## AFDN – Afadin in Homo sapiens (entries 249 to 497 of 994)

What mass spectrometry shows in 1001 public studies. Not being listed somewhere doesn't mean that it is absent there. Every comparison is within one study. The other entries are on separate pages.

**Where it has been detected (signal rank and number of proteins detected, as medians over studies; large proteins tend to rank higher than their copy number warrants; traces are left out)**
- HFFF-TERT fibroblasts (Homo sapiens with human cytomegalovirus); no. 1600 of 5800 (1 study)
- NIH:OVCAR-3 cells; no. 1500 of 4900 (1 study)
- JHOC-5 cells; no. 1800 of 6900 (2 studies, 1100 to 2500)
- H460 cells; no. 1800 of 6500 (1 study)
- BT-549 cells; no. 1800 of 7000 (3 studies, 1200 to 1900)
- HAP1 cells; no. 1800 of 7000 (10 studies, middle half 1300 to 2500)
- exocrine pancreas; no. 1700 of 5800 (2 studies, 1400 to 2000)
- hepatocyte-like cells; no. 1300 of 3300 (1 study)
- white matter; no. 1800 of 6900 (1 study)
- HT-1080 cells; no. 1700 of 6200 (4 studies, 1100 to 2300)
- brain endothelial cells; no. 2000 of 8500 (1 study)
- differentiated neural progenitor cells; no. 1700 of 5900 (1 study)
- pericytes; no. 1800 of 6500 (1 study)
- HaCaT cells; no. 2100 of 8400 (3 studies, 1800 to 2900)
- cultured cancer cells; no. 2100 of 8300 (1 study)
- Panc-1 cells; no. 1800 of 6200 (6 studies, 1000 to 2900)
- bladder cancer cell lines; no. 1600 of 4900 (1 study)
- SW1710 cells; no. 1200 of 2500 (1 study)
- mature monocyte-derived dendritic cells (Homo sapiens with human herpesvirus 2); no. 1400 of 3800 (1 study)
- Huh1 cells; no. 1800 of 5900 (2 studies, 580 to 2900)
- SD-1 cells; no. 1700 of 5700 (1 study)
- glioma stem cells; no. 1700 of 5300 (2 studies, 1600 to 1800)
- double-positive cells; no. 1800 of 5800 (1 study)
- mammary xenograft tumor (Homo sapiens with Mus musculus); no. 2100 of 8100 (1 study)
- DU145 cells; no. 1800 of 6200 (2 studies, 1400 to 2200)
- A549-hACE2 cells (Homo sapiens with Severe acute respiratory syndrome coronavirus 2); no. 1900 of 6700 (1 study)
- OCI-Ly1 cells; no. 2100 of 7900 (1 study)
- HK-2 cells (Homo sapiens with Severe acute respiratory syndrome coronavirus 2); no. 1500 of 4300 (1 study)
- pancreatic tumor epithelium; no. 1300 of 3200 (1 study)
- hTERT RPE-1 cells; no. 2100 of 7800 (2 studies, 680 to 3400)
- SCC13 cells; no. 1500 of 4400 (1 study)
- KCNR cells; no. 2200 of 8700 (1 study)
- NB1 cells; no. 2100 of 8300 (2 studies, 890 to 3400)
- iPSC-derived cardiomyocyte differentiation culture; no. 1500 of 4400 (1 study)
- transplanted colon organoids; no. 1600 of 4700 (1 study)
- placental villi (Homo sapiens with Zika virus); no. 1300 of 3200 (1 study)
- A549-hACE2 cells; no. 1900 of 6700 (1 study)
- stem cell-derived cardiomyocyte aggregates; no. 1500 of 4000 (1 study)
- prostate cancer cells; no. 2200 of 8400 (2 studies, 1800 to 2600)
- HaCaT cells (Homo sapiens with Human alphaherpesvirus 1); no. 1800 of 5800 (1 study)
- H1299 cells; no. 2000 of 7300 (3 studies, 1900 to 2100)
- iPSC-derived podocytes; no. 1400 of 3400 (1 study)
- HD-MB03 cells; no. 1600 of 4300 (2 studies, 770 to 2400)
- NCI-H2030 cells; no. 1800 of 5600 (2 studies, 1300 to 2300)
- placental villi; no. 1400 of 3200 (1 study)
- cerebral cortex; no. 1600 of 4600 (6 studies, 410 to 2600)
- HT-29 cells; no. 2200 of 8300 (4 studies, 360 to 4600)
- urinary bladder; no. 1600 of 4600 (1 study)
- colorectal tumor; no. 1700 of 5100 (4 studies, 1200 to 2600)
- U2OS cells; no. 1800 of 5200 (18 studies, middle half 1300 to 2300)
- T24 cells; no. 2100 of 7700 (2 studies, 1400 to 2900)
- A1847 cells; no. 1600 of 4400 (1 study)
- skeletal muscle fibers; no. 1200 of 2400 (1 study)
- K562 cells; no. 1900 of 5900 (21 studies, middle half 1200 to 2100)
- valve interstitial cells; no. 2100 of 7600 (1 study)
- OVSAHO cells; no. 1700 of 5000 (1 study)
- prostate; no. 1700 of 4700 (2 studies)
- Capan-2 cells; no. 1700 of 4900 (1 study)
- QBI-293 cells; no. 2100 of 7000 (1 study)
- ileum; no. 1500 of 3500 (1 study)
- primary hepatocytes; no. 1800 of 5400 (2 studies, 1400 to 2200)
- neurons; no. 1900 of 5800 (1 study)
- NCI-H1975 cells; no. 1800 of 5500 (2 studies, 1600 to 2000)
- iPSC-derived midbrain progenitor cells; no. 2000 of 6700 (1 study)
- MCF7-TR cells; no. 1400 of 3100 (1 study)
- 1411H cells; no. 1100 of 2100 (1 study)
- IGROV1 cells; no. 1800 of 5200 (1 study)
- LX-2 cells; no. 2100 of 7300 (2 studies, 2100 to 2200)
- HBLAK cells; no. 1200 of 2400 (1 study)
- OCI-AML5 cells; no. 1900 of 5900 (1 study)
- colon organoids; no. 1500 of 3300 (3 studies, 630 to 1500)
- RS4;11 cells; no. 1900 of 5800 (1 study)
- SKM-1 cells; no. 2000 of 6000 (1 study)
- SW1990 cells; no. 2100 of 7000 (1 study)
- IMR-32 cells; no. 1400 of 3200 (1 study)
- MDA-MB-231 cells; no. 1800 of 4900 (27 studies, middle half 1200 to 2200)
- pluripotent stem cells; no. 1900 of 5600 (1 study)
- kidney; no. 1600 of 3900 (5 studies, 710 to 2200)
- HCCLM3 cells; no. 2000 of 5800 (1 study)
- GAMG cells; no. 2100 of 7000 (2 studies, 2000 to 2200)
- esophageal epithelium; no. 1300 of 2500 (1 study)
- HBEC3-KT cells; no. 1800 of 4600 (1 study)
- breast tumor; no. 1800 of 4700 (4 studies, 1000 to 2500)
- Huh-7 Lunet cells; no. 1300 of 2700 (1 study)
- lung airway cells; no. 1000 of 1500 (1 study)
- MCF-7 cells; no. 2100 of 6500 (18 studies, middle half 1800 to 2500)
- Purkinje cells; no. 1500 of 3400 (1 study)
- pancreas; no. 1600 of 3600 (6 studies, 820 to 1900)
- neuroblastoma cells; no. 1000 of 1600 (1 study)
- brain microvascular endothelial cells; no. 1800 of 4900 (5 studies, 1700 to 2700)
- breast; no. 2100 of 6600 (2 studies, 1200 to 3100)
- RPTEC/TERT1 cells; no. 1700 of 4000 (1 study)
- SK-MEL-239 cells; no. 1800 of 4700 (1 study)
- NCI-H660 cells; no. 2600 of 9500 (1 study)
- HPAF-II cells; no. 1900 of 4900 (1 study)
- anterior lens capsule; no. 2000 of 5500 (1 study)
- glomerulus; no. 1400 of 2900 (2 studies, 740 to 2100)
- liver; no. 1800 of 4700 (19 studies, middle half 1400 to 2100)
- Hs 578T cells; no. 2000 of 5500 (1 study)
- synovial membrane; no. 2200 of 7000 (1 study)
- AML cells; no. 2100 of 6200 (2 studies, 1000 to 3200)
- motor cortex; no. 1500 of 3000 (1 study)
- BxPC-3 cells; no. 1600 of 3400 (2 studies, 1500 to 1600)
- brainstem organoids; no. 1500 of 3000 (1 study)
- BT-474 cells; no. 2100 of 5800 (4 studies, 870 to 2800)
- pleura; no. 2000 of 5500 (1 study)
- MO3.13 cells; no. 1500 of 3200 (1 study)
- jejunal enterocytes; no. 2100 of 6200 (1 study)
- right atrium; no. 2000 of 5200 (2 studies, 1400 to 2600)
- lung; no. 1700 of 4000 (8 studies, middle half 1200 to 2000)
- bronchoalveolar lavage fluid; no. 1200 of 2000 (1 study)
- brain; no. 2000 of 5100 (3 studies, 1500 to 3400)
- hepatocytes; no. 1600 of 3500 (7 studies, 1100 to 2900)
- Flp-In 293 cells; no. 2400 of 7700 (1 study)
- BLM cells; no. 2400 of 7700 (1 study)
- RD cells; no. 2400 of 7700 (2 studies, 2400 to 2500)
- SW480 cells; no. 2300 of 6900 (7 studies, 1600 to 3600)
- prostate cancer organoids; no. 2300 of 7100 (1 study)
- EBC-1 cells; no. 2300 of 7100 (1 study)
- MCF7 and T47D cells; no. 2400 of 7400 (1 study)
- UM-UC-3 cells; no. 1800 of 4100 (2 studies, 1500 to 2100)
- DLD-1 cells; no. 1800 of 4200 (8 studies, middle half 1500 to 2400)
- SK-MEL-2 cells; no. 2300 of 6600 (1 study)
- monocyte-derived mature dendritic cells (Homo sapiens with Human alphaherpesvirus 2); no. 1800 of 3900 (1 study)
- RERF-LC-KJ cells; no. 1600 of 3300 (1 study)
- high-grade glioma; no. 1900 of 4600 (1 study)
- umbilical vein endothelial cells; no. 2200 of 5900 (3 studies, 290 to 2400)
- colon mucosa; no. 1800 of 3700 (4 studies, 1500 to 1900)
- HK-2 cells; no. 2000 of 4600 (2 studies, 1300 to 2600)
- glomeruli; no. 1200 of 1900 (3 studies, 540 to 1400)
- RKO cells; no. 2300 of 6500 (6 studies, 1700 to 3500)
- BT40 cells; no. 2000 of 4600 (1 study)
- HUVEC-CS cells; no. 2300 of 5900 (1 study)
- ES-2 cells; no. 2000 of 4800 (1 study)
- cancer-associated fibroblasts; no. 2400 of 6700 (2 studies, 1300 to 3500)
- skull; no. 1700 of 3300 (1 study)
- 143B cells; no. 2000 of 4500 (1 study)
- hCMEC/D3 cells; no. 2200 of 5500 (2 studies)
- glioblastoma cells; no. 2700 of 8700 (2 studies, 1900 to 3600)
- thyroid; no. 1300 of 1900 (1 study)
- subcutaneous adipose tissue; no. 2000 of 4800 (2 studies, 1600 to 2500)
- CHLA-266 cells; no. 1500 of 2700 (1 study)
- thyroid gland; no. 1900 of 4100 (2 studies)
- KGN cells; no. 1900 of 4100 (3 studies, 1600 to 3400)
- Hs 766T cells; no. 1400 of 2100 (1 study)
- KMS-34 cells; no. 2000 of 4700 (1 study)
- T cells; no. 2200 of 5300 (2 studies, 2000 to 2300)
- aortic smooth muscle cells; no. 2200 of 5300 (1 study)
- kidney organoids; no. 1900 of 3800 (2 studies, 1400 to 2300)
- RPE1 cells; no. 2100 of 5100 (2 studies, 2000 to 2300)
- SK-N-BE(2) cells (Homo sapiens with Human alphaherpesvirus 3); no. 2200 of 5600 (1 study)
- pancreatic stroma; no. 1400 of 2000 (1 study)
- RPMI-8226 cells; no. 2400 of 6200 (2 studies, 2000 to 2800)
- intrahepatic cholangiocarcinoma cell lines; no. 1600 of 2700 (1 study)
- A431/CCKBR cells; no. 1800 of 3500 (1 study)
- germinal vesicle oocytes; no. 2400 of 6000 (1 study)
- 2-cell embryo; no. 2400 of 6100 (1 study)
- cortical neurons; no. 1400 of 2200 (1 study)
- breast cell lines; no. 1500 of 2300 (1 study)
- Huh7 xenograft tumor (Homo sapiens with Mus musculus); no. 2000 of 4400 (1 study)
- paraganglioma; no. 1800 of 3500 (1 study)
- HCT-15 cells; no. 2400 of 5900 (2 studies, 2100 to 2700)
- HEK293A cells; no. 2100 of 4400 (1 study)
- HUVEC; no. 2500 of 6500 (5 studies, 1700 to 2900)
- hepatocyte spheroids; no. 1800 of 3200 (3 studies, 1600 to 1900)
- pheochromocytoma cells; no. 1900 of 3600 (1 study)
- NBL-S cells; no. 2000 of 3900 (1 study)
- head and neck squamous cell carcinoma tumor; no. 3000 of 9200 (1 study)
- A549 cells (Homo sapiens with Influenza A virus); no. 2900 of 8600 (3 studies, 2100 to 3600)
- B cells; no. 2200 of 4900 (2 studies, 1800 to 2600)
- lung tumor; no. 2200 of 4700 (5 studies, 770 to 3300)
- keratinocytes; no. 2000 of 4200 (5 studies, 1400 to 2600)
- NT2-D1 cells; no. 2200 of 4800 (1 study)
- epidermal keratinocytes; no. 1900 of 3400 (2 studies, 1400 to 2300)
- left ventricle; no. 2300 of 5000 (5 studies, 1100 to 2800)
- iPSC-derived endothelial cells; no. 2600 of 6700 (1 study)
- epidermis of skin equivalent; no. 1900 of 3700 (1 study)
- skin; no. 2000 of 3700 (7 studies, 650 to 2800)
- premotor cortex; no. 2000 of 3700 (1 study)
- temporal cortex; no. 2200 of 4800 (2 studies, 1800 to 2600)
- astrocytes (Homo sapiens with Human immunodeficiency virus 1 with Severe acute respiratory syndrome coronavirus 2); no. 2400 of 5600 (1 study)
- A673 cells; no. 2500 of 5900 (2 studies, 1800 to 3200)
- astrocytes; no. 2400 of 5600 (1 study)
- neuroepithelial stem cells; no. 1900 of 3200 (1 study)
- jejunal mucosa; no. 2600 of 6400 (1 study)
- astrocytes (Homo sapiens with Severe acute respiratory syndrome coronavirus 2); no. 2400 of 5600 (1 study)
- coronary artery endothelial cells; no. 2300 of 4800 (1 study)
- T47D cells; no. 2400 of 5200 (2 studies, 2100 to 2600)
- 451Lu cells; no. 2100 of 4000 (1 study)
- OVCAR-3 cells; no. 3100 of 8700 (2 studies, 2300 to 3900)
- cholangiocytes; no. 2900 of 7500 (1 study)
- Ewing sarcoma xenograft tumors (Homo sapiens with Mus musculus); no. 2500 of 5600 (1 study)
- HCT116 cells; no. 2600 of 6000 (23 studies, middle half 1800 to 2800)
- BE(2)-C cells; no. 2400 of 5400 (2 studies, 1700 to 3200)
- pancreatic cancer cells; no. 2600 of 6300 (3 studies, 2200 to 3300)
- articular chondrocytes; no. 2800 of 7200 (1 study)
- MIA PaCa-2 cells; no. 2600 of 6100 (7 studies, 1200 to 3200)
- jejunal enteroids; no. 2700 of 6700 (1 study)
- U-87 MG cells; no. 3000 of 7900 (2 studies, 2100 to 3800)
- U251 cells; no. 2500 of 5400 (3 studies, 1800 to 2600)
- melanoma; no. 2900 of 7400 (2 studies, 1700 to 4000)
- UMRC-2 cells; no. 1600 of 2400 (1 study)
- ventricular zone; no. 1700 of 2600 (1 study)
- N/TERT keratinocytes; no. 2300 of 4700 (1 study)
- stratum corneum; no. 2000 of 3500 (1 study)
- RMG-1 cells; no. 1700 of 2500 (1 study)
- RCC4 cells; no. 2700 of 6300 (1 study)
- glioblastoma stem cells; no. 1700 of 2500 (1 study)
- skin fibroblasts; no. 2300 of 4300 (4 studies, 1900 to 5500)
- SK-N-BE(2) cells; no. 2800 of 6600 (2 studies, 2100 to 3500)
- cerebellum; no. 2000 of 3500 (2 studies, 1600 to 2500)
- blastocyst; no. 2600 of 5800 (1 study)
- KG-1a cells; no. 2700 of 6000 (1 study)
- SeAx cells; no. 2000 of 3500 (1 study)
- dorsolateral prefrontal cortex; no. 1900 of 2800 (1 study)
- endometrium; no. 2200 of 4000 (1 study)
- myotubes; no. 2400 of 4800 (1 study)
- MFM223 and MDA-MB-231 cells; no. 2900 of 6900 (1 study)
- iPSC-derived astrocytes; no. 2900 of 6800 (4 studies, 1500 to 3200)
- tonsil; no. 2500 of 5000 (1 study)
- EA.hy926 cells; no. 3100 of 7900 (2 studies, 2700 to 3500)
- MRC-5 cells; no. 2400 of 4700 (2 studies, 2000 to 2800)
- SK-HEP-1 cells; no. 2100 of 3600 (1 study)
- cartilage chondrocytes; no. 2000 of 3100 (1 study)
- SW620 cells; no. 2900 of 6800 (3 studies, 1700 to 3100)
- HEK293 Flp-In cells; no. 3300 of 8400 (1 study)
- HMy2.C1R cells; no. 3100 of 7700 (1 study)
- LS174T cells; no. 2800 of 6000 (1 study)
- left ventricle myocardium; no. 1900 of 2800 (1 study)
- oral squamous cell carcinoma; no. 2400 of 4600 (1 study)
- substantia nigra; no. 2600 of 5000 (2 studies, 2500 to 2600)
- cardiac microtissues; no. 1900 of 2800 (1 study)
- LNCaP cells; no. 3100 of 7400 (2 studies, 2500 to 3800)
- MRC-5 cells (Homo sapiens with Simian adenovirus Y25 with Severe acute respiratory syndrome coronavirus 2); no. 2800 of 5900 (1 study)
- MelJuSo cells; no. 3000 of 6700 (1 study)
- A549 cells; no. 3100 of 7100 (20 studies, middle half 1400 to 3500)
- 2102Ep cells; no. 2100 of 3200 (1 study)
- monocyte-derived mature dendritic cells; no. 2300 of 3800 (1 study)
- CaOV3 cells; no. 2700 of 5000 (1 study)
- patient-derived glioblastoma cells; no. 2400 of 4100 (1 study)
- left atrium; no. 2700 of 5300 (1 study)
- skin organoid epidermis; no. 3200 of 7100 (1 study)
- MV4-11 cells; no. 3100 of 6700 (5 studies, 2100 to 3900)
- iPSC-derived macrophages; no. 2800 of 5300 (3 studies, 2400 to 2800)
- thoracic aorta; no. 3200 of 6800 (1 study)
- HPNE cells; no. 2700 of 4900 (1 study)
- iPSC-derived midbrain dopaminergic neurons; no. 3200 of 6800 (2 studies, 2700 to 3700)
- adrenal gland; no. 3200 of 6900 (2 studies, 2700 to 3700)
- HMEC-1 cells; no. 2200 of 3300 (1 study)